# surf2 – Surfeit locus protein 2, Danio rerio

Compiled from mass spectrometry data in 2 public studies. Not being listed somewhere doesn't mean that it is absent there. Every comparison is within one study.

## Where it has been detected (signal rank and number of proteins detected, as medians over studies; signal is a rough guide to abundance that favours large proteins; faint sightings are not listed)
- PAC2 cells — #1700 of 6400 (1 study)
- embryo — #4200 of 7700 (1 study)

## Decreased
- day 14 (stationary phase) vs day 8 (exponential phase) [zebrafish PAC2 embryonic cell line cultured cells]: 1.5× (n=4)
- day 28 (late stationary phase) vs day 4 (early exponential phase) [zebrafish PAC2 embryonic cell line cultured cells]: 2.6× (n=3)
- day 18 (early stationary phase) vs day 7 (mid-exponential phase) [zebrafish PAC2 embryonic cell line cultured cells]: 2× (n=3)